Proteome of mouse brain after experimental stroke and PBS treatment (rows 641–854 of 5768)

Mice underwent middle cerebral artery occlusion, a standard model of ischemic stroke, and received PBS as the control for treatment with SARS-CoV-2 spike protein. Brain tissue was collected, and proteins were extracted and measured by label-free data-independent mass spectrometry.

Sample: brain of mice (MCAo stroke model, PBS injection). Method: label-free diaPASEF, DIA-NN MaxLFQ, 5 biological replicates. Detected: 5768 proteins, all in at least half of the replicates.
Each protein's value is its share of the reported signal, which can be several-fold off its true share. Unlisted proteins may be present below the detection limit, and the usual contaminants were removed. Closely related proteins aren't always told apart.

* Gabrb1/Gabrb3/Gabrb2 Gamma-aminobutyric acid receptor subunit beta-1; 0.03%
* Arl8a/Arl8b ADP-ribosylation factor-like protein 8A; 0.03%
* Mfn2 Mitofusin-2; 0.03%
* Phyhipl Phytanoyl-CoA hydroxylase-interacting protein-like; 0.03%
* Mtnd5 NADH-ubiquinone oxidoreductase chain 5; 0.03%
* Sar1a Small COPII coat GTPase SAR1A; 0.03%
* Pld3 5'-3' exonuclease PLD3; 0.03%
* Ddx3y/Ddx3x ATP-dependent RNA helicase DDX3Y; 0.03%
* Eif4e Eukaryotic translation initiation factor 4E; 0.03%
* Mapre3 Microtubule-associated protein RP/EB family member 3; 0.03%
* Maoa Amine oxidase [flavin-containing] A; 0.03%
* Tra2b Transformer-2 protein homolog beta; 0.03%
* Acyp1 Acylphosphatase-1; 0.03%
* Tmod2 Tropomodulin-2; 0.029%
* Impa1 Inositol monophosphatase 1; 0.029%
* Ppp1r21 Protein phosphatase 1 regulatory subunit 21; 0.029%
* Pdcd10 Programmed cell death protein 10; 0.029%
* Cct2 T-complex protein 1 subunit beta; 0.029%
* Arglu1 Arginine and glutamate-rich protein 1; 0.029%
* Fkbp2 Peptidyl-prolyl cis-trans isomerase FKBP2; 0.029%
* Eif3e Eukaryotic translation initiation factor 3 subunit E; 0.029%
* Cct6a T-complex protein 1 subunit zeta; 0.029%
* Bsg Basigin; 0.029%
* Cadm1 Cell adhesion molecule 1; 0.029%
* Arl8b ADP-ribosylation factor-like protein 8B; 0.029%
* Phgdh D-3-phosphoglycerate dehydrogenase; 0.029%
* Rpl26 Large ribosomal subunit protein uL24; 0.029%
* Cryab Alpha-crystallin B chain; 0.029%
* Atp5f1d ATP synthase F(1) complex subunit delta, mitochondrial; 0.029%
* Pde2a cGMP-dependent 3',5'-cyclic phosphodiesterase; 0.029%
* Pgm2l1 Glucose 1,6-bisphosphate synthase; 0.028%
* Mpc1 Mitochondrial pyruvate carrier 1; 0.028%
* Cenpv Centromere protein V; 0.028%
* Numbl Numb-like protein; 0.028%
* Tomm20 Mitochondrial import receptor subunit TOM20 homolog; 0.028%
* Kbtbd11 Kelch repeat and BTB domain-containing protein 11; 0.028%
* Grm2 Metabotropic glutamate receptor 2; 0.028%
* Capzb F-actin-capping protein subunit beta; 0.028%
* Rpn1 Dolichyl-diphosphooligosaccharide--protein glycosyltransferase subunit 1; 0.028%
* Hepacam Hepatic and glial cell adhesion molecule; 0.028%
* Pea15 Astrocytic phosphoprotein PEA-15; 0.028%
* Slc6a11 Sodium- and chloride-dependent GABA transporter 3; 0.028%
* Purb Transcriptional regulator protein Pur-beta; 0.028%
* Wars1 Tryptophan--tRNA ligase, cytoplasmic; 0.028%
* Lypla2 Acyl-protein thioesterase 2; 0.028%
* Slc44a1 Choline transporter-like protein 1; 0.028%
* Phb1 Prohibitin 1; 0.028%
* Farp1 FERM, ARHGEF and pleckstrin domain-containing protein 1; 0.028%
* Uqcrb Cytochrome b-c1 complex subunit 7; 0.028%
* Akr1b1 Aldo-keto reductase family 1 member B1; 0.028%
* Syncrip Heterogeneous nuclear ribonucleoprotein Q; 0.028%
* Psph Phosphoserine phosphatase; 0.028%
* Rpl4 Large ribosomal subunit protein uL4; 0.028%
* Arpc2 Actin-related protein 2/3 complex subunit 2; 0.028%
* Dync1li1 Cytoplasmic dynein 1 light intermediate chain 1; 0.028%
* Dnajc6 Auxilin; 0.028%
* Ptges3 Prostaglandin E synthase 3; 0.028%
* Kiaa0513 Uncharacterized protein KIAA0513; 0.028%
* Khsrp Far upstream element-binding protein 2; 0.028%
* Pdhx Pyruvate dehydrogenase protein X component, mitochondrial; 0.028%
* Pip5k1c Phosphatidylinositol 4-phosphate 5-kinase type-1 gamma; 0.028%
* Rpl12 Large ribosomal subunit protein uL11; 0.028%
* Snx12 Sorting nexin-12; 0.027%
* Gnaz Guanine nucleotide-binding protein G(z) subunit alpha; 0.027%
* Set Protein SET; 0.027%
* Rpl31 Large ribosomal subunit protein eL31; 0.027%
* Psat1 Phosphoserine aminotransferase; 0.027%
* Cox7a2 Cytochrome c oxidase subunit 7A2, mitochondrial; 0.027%
* Ubxn6 UBX domain-containing protein 6; 0.027%
* Ctbp1 C-terminal-binding protein 1; 0.027%
* Grin2b Glutamate receptor ionotropic, NMDA 2B; 0.027%
* H1-2/H1-4 Histone H1.2; 0.027%
* Cplx2 Complexin-2; 0.027%
* Sh3bgrl3 SH3 domain-binding glutamic acid-rich-like protein 3; 0.027%
* Ganab Neutral alpha-glucosidase AB; 0.027%
* Grb2 Growth factor receptor-bound protein 2; 0.027%
* C1qbp Complement component 1 Q subcomponent-binding protein, mitochondrial; 0.027%
* Rab5c Ras-related protein Rab-5C; 0.027%
* Eprs1 Bifunctional glutamate/proline--tRNA ligase; 0.027%
* Shank3 SH3 and multiple ankyrin repeat domains protein 3; 0.027%
* Prdx3 Thioredoxin-dependent peroxide reductase, mitochondrial; 0.027%
* Rala Ras-related protein Ral-A; 0.027%
* Ndufs6 NADH dehydrogenase [ubiquinone] iron-sulfur protein 6, mitochondrial; 0.027%
* Ddb1 DNA damage-binding protein 1; 0.027%
* Abcd3 ATP-binding cassette sub-family D member 3; 0.027%
* Cct8 T-complex protein 1 subunit theta; 0.027%
* Nono Non-POU domain-containing octamer-binding protein; 0.026%
* Cpne6 Copine-6; 0.026%
* Rpl18 Large ribosomal subunit protein eL18; 0.026%
* G3bp2 Ras GTPase-activating protein-binding protein 2; 0.026%
* Tbc1d24 TBC1 domain family member 24; 0.026%
* Synj2bp Synaptojanin-2-binding protein; 0.026%
* Elavl2/Elavl3/Elavl4 ELAV-like protein 2; 0.026%
* Samm50 Sorting and assembly machinery component 50 homolog; 0.026%
* Ywhaq 14-3-3 protein theta; 0.026%
* Tf Serotransferrin; 0.026%
* Aldh1l2/Aldh1l1 Mitochondrial 10-formyltetrahydrofolate dehydrogenase; 0.026%
* Me3 NADP-dependent malic enzyme, mitochondrial; 0.026%
* Acaa2 3-ketoacyl-CoA thiolase, mitochondrial; 0.026%
* Slc25a46 Mitochondrial outer membrane protein SLC25A46; 0.026%
* Negr1 Neuronal growth regulator 1; 0.026%
* Ahcyl1 S-adenosylhomocysteine hydrolase-like protein 1; 0.026%
* Ttyh1 Protein tweety homolog 1; 0.026%
* Rps19 Small ribosomal subunit protein eS19; 0.026%
* H1-0 Histone H1.0; 0.026%
* Gpd1l Glycerol-3-phosphate dehydrogenase 1-like protein; 0.026%
* Hint1 Adenosine 5'-monophosphoramidase HINT1; 0.026%
* Txnl1 Thioredoxin-like protein 1; 0.026%
* Gsto1 Glutathione S-transferase omega-1; 0.026%
* Srsf1 Serine/arginine-rich splicing factor 1; 0.026%
* Myl6 Myosin light polypeptide 6; 0.026%
* Prune2 Protein prune homolog 2; 0.025%
* Ddx5 Probable ATP-dependent RNA helicase DDX5; 0.025%
* Hsph1 Heat shock protein 105 kDa; 0.025%
* Rps6 Small ribosomal subunit protein eS6; 0.025%
* Ogdhl oxoglutarate dehydrogenase (succinyl-transferring); 0.025%
* Dlg3 Disks large homolog 3; 0.025%
* Camkv CaM kinase-like vesicle-associated protein; 0.025%
* Kif2a Kinesin-like protein KIF2A; 0.025%
* Anxa2 Annexin A2; 0.025%
* Rpl35 Large ribosomal subunit protein uL29; 0.025%
* Nif3l1 NIF3-like protein 1; 0.025%
* Ppa1 Inorganic pyrophosphatase; 0.025%
* Atp5me ATP synthase F(0) complex subunit e, mitochondrial; 0.025%
* Atp6v1g2 V-type proton ATPase subunit G 2; 0.025%
* Slc25a23 Mitochondrial adenyl nucleotide antiporter SLC25A23; 0.025%
* Rplp0 Large ribosomal subunit protein uL10; 0.025%
* Gphn Gephyrin; 0.025%
* Lonp1 Lon protease homolog, mitochondrial; 0.025%
* Vps35 Vacuolar protein sorting-associated protein 35; 0.025%
* Lrpap1 Alpha-2-macroglobulin receptor-associated protein; 0.025%
* Gria2 Glutamate receptor 2; 0.025%
* Ndrg3 Protein NDRG3; 0.025%
* Sh3glb1 Endophilin-B1; 0.025%
* Gdap1 Ganglioside-induced differentiation-associated protein 1; 0.025%
* Naxd ATP-dependent (S)-NAD(P)H-hydrate dehydratase; 0.025%
* Mtarc2 Mitochondrial amidoxime reducing component 2; 0.025%
* Trp53i11 Tumor protein p53-inducible protein 11; 0.025%
* Prkar2a cAMP-dependent protein kinase type II-alpha regulatory subunit; 0.025%
* Ctnnd2 Catenin delta-2; 0.025%
* Pcbp1 Poly(rC)-binding protein 1; 0.025%
* Rpl13 Large ribosomal subunit protein eL13; 0.025%
* Rpl7 Large ribosomal subunit protein uL30; 0.024%
* Neb Nebulin; 0.024%
* Rps16 Small ribosomal subunit protein uS9; 0.024%
* Mrps34 Small ribosomal subunit protein mS34; 0.024%
* Inpp4a Inositol polyphosphate-4-phosphatase type I A; 0.024%
* Iqsec1 IQ motif and SEC7 domain-containing protein 1; 0.024%
* Baiap2 BAR/IMD domain-containing adapter protein 2; 0.024%
* Adk Adenosine kinase; 0.024%
* Tollip Toll-interacting protein; 0.024%
* Mtatp8 ATP synthase F(0) complex subunit 8; 0.024%
* Ndufb10 NADH dehydrogenase [ubiquinone] 1 beta subcomplex subunit 10; 0.024%
* Pip4k2a Phosphatidylinositol 5-phosphate 4-kinase type-2 alpha; 0.024%
* Rpl7a Large ribosomal subunit protein eL8; 0.024%
* Rps27 Small ribosomal subunit protein eS27; 0.024%
* Prxl2a Peroxiredoxin-like 2A; 0.024%
* Cab39 Calcium-binding protein 39; 0.024%
* Psmb1 Proteasome subunit beta type-1; 0.024%
* Lancl2 LanC-like protein 2; 0.024%
* Tmem63c Osmosensitive cation channel TMEM63C; 0.024%
* Eif3c Eukaryotic translation initiation factor 3 subunit C; 0.024%
* Bcap31 B-cell receptor-associated protein 31; 0.024%
* Prkcb Protein kinase C beta type; 0.024%
* Camk1d Calcium/calmodulin-dependent protein kinase type 1D; 0.024%
* Iars2 Isoleucine--tRNA ligase, mitochondrial; 0.024%
* Twf1 Twinfilin-1; 0.024%
* Rpl27 Large ribosomal subunit protein eL27; 0.024%
* Trim2 Tripartite motif-containing protein 2; 0.024%
* Slc7a5 Large neutral amino acids transporter small subunit 1; 0.024%
* Rps5 Small ribosomal subunit protein uS7; 0.024%
* Caskin1 Caskin-1; 0.024%
* Prrt2 Proline-rich transmembrane protein 2; 0.024%
* Sbf1 Myotubularin-related protein 5; 0.024%
* Arf3/Arf1 ADP-ribosylation factor 3; 0.024%
* Chchd3 MICOS complex subunit Mic19; 0.024%
* Psmd11 26S proteasome non-ATPase regulatory subunit 11; 0.024%
* Clint1 Clathrin interactor 1; 0.024%
* Rab2a Ras-related protein Rab-2A; 0.023%
* Psma4 Proteasome subunit alpha type-4; 0.023%
* Kpnb1 Importin subunit beta-1; 0.023%
* Napa Alpha-soluble NSF attachment protein; 0.023%
* Rogdi Protein rogdi homolog; 0.023%
* Ndufa6 NADH dehydrogenase [ubiquinone] 1 alpha subcomplex subunit 6; 0.023%
* Tomm70 Mitochondrial import receptor subunit TOM70; 0.023%
* Pfkl ATP-dependent 6-phosphofructokinase, liver type; 0.023%
* Ndufa5 NADH dehydrogenase [ubiquinone] 1 alpha subcomplex subunit 5; 0.023%
* Psma3 Proteasome subunit alpha type-3; 0.023%
* Ak3 GTP:AMP phosphotransferase AK3, mitochondrial; 0.023%
* Pclo Protein piccolo; 0.023%
* Slc6a1 Sodium- and chloride-dependent GABA transporter 1; 0.023%
* Rps2 Small ribosomal subunit protein uS5; 0.023%
* Hook1 Protein Hook homolog 1; 0.023%
* Slc6a7 Sodium-dependent proline transporter; 0.023%
* Tpp2 Tripeptidyl-peptidase 2; 0.023%
* Pa2g4 Proliferation-associated protein 2G4; 0.023%
* Pi4ka Phosphatidylinositol 4-kinase alpha; 0.023%
* Myef2 Myelin expression factor 2; 0.023%
* Ppp2r2a Serine/threonine-protein phosphatase 2A 55 kDa regulatory subunit B alpha isoform; 0.023%
* Ociad2 OCIA domain-containing protein 2; 0.023%
* Gdi1 Rab GDP dissociation inhibitor alpha; 0.023%
* Rpl14 Large ribosomal subunit protein eL14; 0.023%
* Mat2a S-adenosylmethionine synthase isoform type-2; 0.023%
* Sgip1 SH3-containing GRB2-like protein 3-interacting protein 1; 0.023%
* Tst Thiosulfate sulfurtransferase; 0.023%
* Spcs2 Signal peptidase complex subunit 2; 0.023%
* Braf Serine/threonine-protein kinase B-raf; 0.023%
* Hexb Beta-hexosaminidase subunit beta; 0.023%
* Erc2 ERC protein 2; 0.023%
* Picalm Phosphatidylinositol-binding clathrin assembly protein; 0.023%
* Crk Adapter molecule crk; 0.023%
* Lmna Prelamin-A/C; 0.023%
* Gabbr2 Gamma-aminobutyric acid type B receptor subunit 2; 0.023%
* Rpl18a Large ribosomal subunit protein eL20; 0.022%